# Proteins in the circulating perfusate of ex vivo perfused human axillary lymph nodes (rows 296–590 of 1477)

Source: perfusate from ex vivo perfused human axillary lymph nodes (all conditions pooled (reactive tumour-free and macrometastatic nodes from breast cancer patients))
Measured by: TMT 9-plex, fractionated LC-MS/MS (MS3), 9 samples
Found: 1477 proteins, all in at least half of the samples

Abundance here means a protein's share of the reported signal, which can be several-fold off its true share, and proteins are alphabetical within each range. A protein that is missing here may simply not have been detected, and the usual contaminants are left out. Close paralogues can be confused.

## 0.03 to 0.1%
gene	accession	description
ACAA2	P42765	3-ketoacyl-CoA thiolase, mitochondrial
ACLY	P53396	ATP-citrate synthase
ACTR3	P61158	Actin-related protein 3
ADD1	P35611	Alpha-adducin
AEBP1	Q8IUX7	Adipocyte enhancer-binding protein 1
AK1	P00568	Adenylate kinase isoenzyme 1
AKR1B1	P15121	Aldo-keto reductase family 1 member B1
AKR1C2	P52895	Aldo-keto reductase family 1 member C2
ALAD	P13716	Delta-aminolevulinic acid dehydratase
ALCAM	Q13740	CD166 antigen
ALDH2	P05091	Aldehyde dehydrogenase, mitochondrial
ANPEP	P15144	Aminopeptidase N
AOC3	Q16853	Amine oxidase [copper-containing] 3
APEX1	P27695	DNA repair nuclease/redox regulator APEX1
ARCN1	P48444	Coatomer subunit delta
ARHGDIA	P52565	Rho GDP-dissociation inhibitor 1
ARHGDIB	P52566	Rho GDP-dissociation inhibitor 2
ASPH	Q12797	Aspartyl/asparaginyl beta-hydroxylase
ASS1	P00966	Argininosuccinate synthase
ATIC	P31939	Bifunctional purine biosynthesis protein ATIC
ATP5F1A	P25705	ATP synthase F(1) complex subunit alpha, mitochondrial
BCAM	P50895	Basal cell adhesion molecule
BIN1	O00499	Myc box-dependent-interacting protein 1
BLMH	Q13867	Bleomycin hydrolase
BPGM	P07738	Bisphosphoglycerate mutase
C1R	P00736	Complement C1r subcomponent
C8A	P07357	Complement component C8 alpha chain
C8B	P07358	Complement component C8 beta chain
CALB2	P22676	Calretinin
CANX	P27824	Calnexin
CAPG	P40121	Macrophage-capping protein
CAPN1	P07384	Calpain-1 catalytic subunit
CAPN2	P17655	Calpain-2 catalytic subunit
CBR1	P16152	Carbonyl reductase [NADPH] 1
CCT3	P49368	T-complex protein 1 subunit gamma
CCT5	P48643	T-complex protein 1 subunit epsilon
CCT6A	P40227	T-complex protein 1 subunit zeta
CCT8	P50990	T-complex protein 1 subunit theta
CD36	P16671	Platelet glycoprotein 4
CD44	P16070	CD44 antigen
CD5L	O43866	CD5 antigen-like
CDC42	P60953	Cell division control protein 42 homolog
CDH1	P12830	Cadherin-1
CDH5	P33151	Cadherin-5
CFHR2	P36980	Complement factor H-related protein 2
CKM	P06732	Creatine kinase M-type
CLIC1	O00299	Chloride intracellular channel protein 1
CMA1	P23946	Chymase
COL18A1	P39060	Collagen alpha-1(XVIII) chain
COL1A2	P08123	Collagen alpha-2(I) chain
COL6A6	A6NMZ7	Collagen alpha-6(VI) chain
COMP	P49747	Cartilage oligomeric matrix protein
CORO1A	P31146	Coronin-1A
CORO1C	Q9ULV4	Coronin-1C
COTL1	Q14019	Coactosin-like protein
CPN2	P22792	Carboxypeptidase N subunit 2
CPPED1	Q9BRF8	Serine/threonine-protein phosphatase CPPED1
CRYAB	P02511	Alpha-crystallin B chain
CRYZ	Q08257	Quinone oxidoreductase
CS	O75390	Citrate synthase, mitochondrial
CTSD	P07339	Cathepsin D
CYB5A	P00167	Cytochrome b5
DBI	P07108	Acyl-CoA-binding protein
DBN1	Q16643	Drebrin
DDAH2	O95865	Putative hydrolase DDAH2
DPYSL2	Q16555	Dihydropyrimidinase-related protein 2
DPYSL3	Q14195	Dihydropyrimidinase-related protein 3
DYNC1H1	Q14204	Cytoplasmic dynein 1 heavy chain 1
EEF1A1	P68104	Elongation factor 1-alpha 1
EIF2S2	P20042	Eukaryotic translation initiation factor 2 subunit 2
ENO2	P09104	Gamma-enolase
ESYT1	Q9BSJ8	Extended synaptotagmin-1
EZR	P15311	Ezrin
FABP5	Q01469	Fatty acid-binding protein 5
FBLN1	P23142	Fibulin-1
FBLN2	P98095	Fibulin-2
FCGR3A	P08637	Low affinity immunoglobulin gamma Fc region receptor III-A
FERMT3	Q86UX7	Fermitin family homolog 3
FH	P07954	Fumarate hydratase, mitochondrial
FLOT2	Q14254	Flotillin-2
GALM	Q96C23	Galactose mutarotase
GANAB	Q14697	Neutral alpha-glucosidase AB
GCLC	P48506	Glutamate--cysteine ligase catalytic subunit
GFUS	Q13630	GDP-L-fucose synthase
GGCT	O75223	Gamma-glutamylcyclotransferase
GLUD1	P00367	Glutamate dehydrogenase 1, mitochondrial
GOT1	P17174	Aspartate aminotransferase, cytoplasmic
GOT2	P00505	Aspartate aminotransferase, mitochondrial
GP1BA	P07359	Platelet glycoprotein Ib alpha chain
GPX4	P36969	Phospholipid hydroperoxide glutathione peroxidase GPX4
GRB2	P62993	Growth factor receptor-bound protein 2
GRN	P28799	Progranulin
GSTM2	P28161	Glutathione S-transferase Mu 2
GSTM3	P21266	Glutathione S-transferase Mu 3
GYPA	P02724	Glycophorin-A
H2BC11	P06899	Histone H2B type 1-J
HABP2	Q14520	Factor VII-activating protease
HDGF	P51858	Hepatoma-derived growth factor
HK1	P19367	Hexokinase-1
HMBS	P08397	Porphobilinogen deaminase
HNRNPA1	P09651	Heterogeneous nuclear ribonucleoprotein A1
HNRNPC	P07910	Heterogeneous nuclear ribonucleoproteins C1/C2
HNRNPK	P61978	Heterogeneous nuclear ribonucleoprotein K
HNRNPU	Q00839	Heterogeneous nuclear ribonucleoprotein U
HPR	P00739	Haptoglobin-related protein
HSP90AB1	P08238	Heat shock protein HSP 90-beta
HSP90B1	P14625	Endoplasmin
HSPD1	P10809	60 kDa heat shock protein, mitochondrial
HSPE1	P61604	10 kDa heat shock protein, mitochondrial
HYOU1	Q9Y4L1	Hypoxia up-regulated protein 1
IGHV3-15	A0A0B4J1V0	Immunoglobulin heavy variable 3-15
IGHV3-9	P01782	Immunoglobulin heavy variable 3-9
IGHV4-28	A0A0C4DH34	Immunoglobulin heavy variable 4-28
IGKV4-1	P06312	Immunoglobulin kappa variable 4-1
IGLC2	P0DOY2	Immunoglobulin lambda constant 2
IGLV3-10	A0A075B6K4	Immunoglobulin lambda variable 3-10
IGLV3-9	A0A075B6K5	Immunoglobulin lambda variable 3-9
IL6	P05231	Interleukin-6
ILK	Q13418	Scaffold protein ILK
IPO5	O00410	Importin-5
ITGB3	P05106	Integrin beta-3
JCHAIN	P01591	Immunoglobulin J chain
KIF5B	P33176	Kinesin-1 heavy chain
KTN1	Q86UP2	Kinectin
LMNB1	P20700	Lamin-B1
LTBP2	Q14767	Latent-transforming growth factor beta-binding protein 2
LTBP4	Q8N2S1	Latent-transforming growth factor beta-binding protein 4
LYVE1	Q9Y5Y7	Lymphatic vessel endothelial hyaluronic acid receptor 1
LYZ	P61626	Lysozyme C
MAPRE1	Q15691	Microtubule-associated protein RP/EB family member 1
MARCKS	P29966	Myristoylated alanine-rich C-kinase substrate
MDH2	P40926	Malate dehydrogenase, mitochondrial
MPO	P05164	Myeloperoxidase
MPP1	Q00013	55 kDa erythrocyte membrane protein
MRC1	P22897	Macrophage mannose receptor 1
MTHFD1	P11586	C-1-tetrahydrofolate synthase, cytoplasmic
MYH10	P35580	Myosin-10
MYLK	Q15746	Myosin light chain kinase, smooth muscle
NES	P48681	Nestin
NID1	P14543	Nidogen-1
NME2	P22392	Nucleoside diphosphate kinase B
NQO2	P16083	Ribosyldihydronicotinamide dehydrogenase [quinone]
NSFL1C	Q9UNZ2	NSFL1 cofactor p47
NUDT5	Q9UKK9	ADP-sugar pyrophosphatase
NUMA1	Q14980	Nuclear mitotic apparatus protein 1
NUTF2	P61970	Nuclear transport factor 2
P0DOX7	P0DOX7	Immunoglobulin kappa light chain
PAFAH1B1	P43034	Platelet-activating factor acetylhydrolase IB subunit beta
PALM	O75781	Paralemmin-1
PALM2AKAP2	Q9Y2D5	PALM2-AKAP2 fusion protein
PARVA	Q9NVD7	Alpha-parvin
PCMT1	P22061	Protein-L-isoaspartate(D-aspartate) O-methyltransferase
PCOLCE	Q15113	Procollagen C-endopeptidase enhancer 1
PDAP1	Q13442	28 kDa heat- and acid-stable phosphoprotein
PDLIM1	O00151	PDZ and LIM domain protein 1
PEA15	Q15121	Astrocytic phosphoprotein PEA-15
PEPD	P12955	Xaa-Pro dipeptidase
PEX19	P40855	Peroxisomal biogenesis factor 19
PGM2	Q96G03	Phosphopentomutase
PGM5	Q15124	Phosphoglucomutase-like protein 5
PHGDH	O43175	D-3-phosphoglycerate dehydrogenase
PHPT1	Q9NRX4	14 kDa phosphohistidine phosphatase
PI16	Q6UXB8	Peptidase inhibitor 16
PITHD1	Q9GZP4	PITH domain-containing protein 1
PLIN3	O60664	Perilipin-3
PLS3	P13797	Plastin-3
POSTN	Q15063	Periostin
PPL	O60437	Periplakin
PPP2R1A	P30153	Serine/threonine-protein phosphatase 2A 65 kDa regulatory subunit A alpha isoform
PRDX3	P30048	Thioredoxin-dependent peroxide reductase, mitochondrial
PRDX5	P30044	Peroxiredoxin-5, mitochondrial
PRG4	Q92954	Proteoglycan 4
PRXL2A	Q9BRX8	Peroxiredoxin-like 2A
PSMA4	P25789	Proteasome subunit alpha type-4
PSMB3	P49720	Proteasome subunit beta type-3
PSMB4	P28070	Proteasome subunit beta type-4
PSMB6	P28072	Proteasome subunit beta type-6
PSMC3	P17980	26S proteasome regulatory subunit 6A
PSMD9	O00233	26S proteasome non-ATPase regulatory subunit 9
PSME1	Q06323	Proteasome activator complex subunit 1
PSME2	Q9UL46	Proteasome activator complex subunit 2
PTPA	Q15257	Serine/threonine-protein phosphatase 2A activator
PYGB	P11216	Glycogen phosphorylase, brain form
RAB7A	P51149	Ras-related protein Rab-7a
RAD23A	P54725	UV excision repair protein RAD23 homolog A
RAN	P62826	GTP-binding nuclear protein Ran
RANBP1	P43487	Ran-specific GTPase-activating protein
RDX	P35241	Radixin
RHOA	P61586	Transforming protein RhoA
RNASE1	P07998	Ribonuclease pancreatic
RO60	P10155	RNA-binding protein RO60
RPIA	P49247	Ribose-5-phosphate isomerase
RPL10A	P62906	Large ribosomal subunit protein uL1
RPLP0	P05388	Large ribosomal subunit protein uL10
RPS3	P23396	Small ribosomal subunit protein uS3
RTN4	Q9NQC3	Reticulon-4
S100A10	P60903	Protein S100-A10
SAFB	Q15424	Scaffold attachment factor B1
SELL	P14151	L-selectin
SEPTIN2	Q15019	Septin-2
SERBP1	Q8NC51	SERPINE1 mRNA-binding protein 1
SERPINA4	P29622	Kallistatin
SERPINA6	P08185	Corticosteroid-binding globulin
SERPIND1	P05546	Heparin cofactor 2
SERPINF2	P08697	Alpha-2-antiplasmin
SERPINH1	P50454	Serpin H1
SH3BGRL	O75368	Adapter SH3BGRL
SH3BGRL3	Q9H299	SH3 domain-binding glutamic acid-rich-like protein 3
SKP1	P63208	S-phase kinase-associated protein 1
SLC2A1	P11166	Solute carrier family 2, facilitated glucose transporter member 1
SNCA	P37840	Alpha-synuclein
SND1	Q7KZF4	Staphylococcal nuclease domain-containing protein 1
SOD3	P08294	Extracellular superoxide dismutase [Cu-Zn]
SRI	P30626	Sorcin
ST13	P50502	Hsc70-interacting protein
STOM	P27105	Stomatin
SYNCRIP	O60506	Heterogeneous nuclear ribonucleoprotein Q
SYNM	O15061	Synemin
TBCA	O75347	Tubulin-specific chaperone A
TCP1	P17987	T-complex protein 1 subunit alpha
TGM2	P21980	Protein-glutamine gamma-glutamyltransferase 2
TMOD1	P28289	Tropomodulin-1
TNKS1BP1	Q9C0C2	182 kDa tankyrase-1-binding protein
TPD52L2	O43399	Tumor protein D54
TPM3	P06753	Tropomyosin alpha-3 chain
TPM4	P67936	Tropomyosin alpha-4 chain
TPPP3	Q9BW30	Tubulin polymerization-promoting protein family member 3
TPSAB1	Q15661	Tryptase alpha/beta-1
TPT1	P13693	Translationally-controlled tumor protein
TUBA1B	P68363	Tubulin alpha-1B chain
TUBB	P07437	Tubulin beta chain
TUBB4A	P04350	Tubulin beta-4A chain
UBE2V1	Q13404	Ubiquitin-conjugating enzyme E2 variant 1
UGP2	Q16851	UTP--glucose-1-phosphate uridylyltransferase
USP14	P54578	Ubiquitin carboxyl-terminal hydrolase 14
UTRN	P46939	Utrophin
XRCC5	P13010	X-ray repair cross-complementing protein 5
XRCC6	P12956	X-ray repair cross-complementing protein 6
YWHAH	Q04917	14-3-3 protein eta

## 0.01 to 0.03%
symbol	protein_id	protein
ACO2	Q99798	Aconitate hydratase, mitochondrial
ACP1	P24666	Low molecular weight phosphotyrosine protein phosphatase
ARPC2	O15144	Actin-related protein 2/3 complex subunit 2
ASAH1	Q13510	Acid ceramidase
ATL3	Q6DD88	Atlastin-3
B2M	P61769	Beta-2-microglobulin
BTD	P43251	Biotinidase
C1QC	P02747	Complement C1q subcomponent subunit C
CAPNS1	P04632	Calpain small subunit 1
CAPZA1	P52907	F-actin-capping protein subunit alpha-1
CBX3	Q13185	Chromobox protein homolog 3
CCT2	P78371	T-complex protein 1 subunit beta
CCT7	Q99832	T-complex protein 1 subunit eta
CLTB	P09497	Clathrin light chain B
COPB2	P35606	Coatomer subunit beta'
CPA3	P15088	Mast cell carboxypeptidase A
CTSB	P07858	Cathepsin B
CTSL	P07711	Procathepsin L
DBNL	Q9UJU6	Drebrin-like protein
DCTN1	Q14203	Dynactin subunit 1
DDI2	Q5TDH0	Protein DDI1 homolog 2
DMTN	Q08495	Dematin
DYNC1I2	Q13409	Cytoplasmic dynein 1 intermediate chain 2
ENO3	P13929	Beta-enolase
EPHX1	P07099	Epoxide hydrolase 1
F11	P03951	Coagulation factor XI
FBP1	P09467	Fructose-1,6-bisphosphatase 1
GPX3	P22352	Glutathione peroxidase 3
H1-4	P10412	Histone H1.4
HNRNPD	Q14103	Heterogeneous nuclear ribonucleoprotein D0
IGFALS	P35858	Insulin-like growth factor-binding protein complex acid labile subunit
IGFBP5	P24593	Insulin-like growth factor-binding protein 5
IGHV3-64D	A0A0J9YX35	Immunoglobulin heavy variable 3-64D
ILF3	Q12906	Interleukin enhancer-binding factor 3
ITGB1	P05556	Integrin beta-1
MACROH2A1	O75367	Core histone macro-H2A.1
NID2	Q14112	Nidogen-2
NTM	Q9P121	Neurotrimin
OTUB1	Q96FW1	Ubiquitin thioesterase OTUB1
OXCT1	P55809	Succinyl-CoA:3-ketoacid coenzyme A transferase 1, mitochondrial
PDXK	O00764	Pyridoxal kinase
PPA1	Q15181	Inorganic pyrophosphatase
PSMB2	P49721	Proteasome subunit beta type-2
PSMB7	Q99436	Proteasome subunit beta type-7
RALA	P11233	Ras-related protein Ral-A
RPS11	P62280	Small ribosomal subunit protein uS17
RSU1	Q15404	Ras suppressor protein 1
SGTA	O43765	Small glutamine-rich tetratricopeptide repeat-containing protein alpha
SNCG	O76070	Gamma-synuclein
SYNPO2	Q9UMS6	Synaptopodin-2
TPR	P12270	Nucleoprotein TPR
TYMP	P19971	Thymidine phosphorylase
USP5	P45974	Ubiquitin carboxyl-terminal hydrolase 5
VAT1	Q99536	Synaptic vesicle membrane protein VAT-1 homolog
VCAM1	P19320	Vascular cell adhesion protein 1
VPS35	Q96QK1	Vacuolar protein sorting-associated protein 35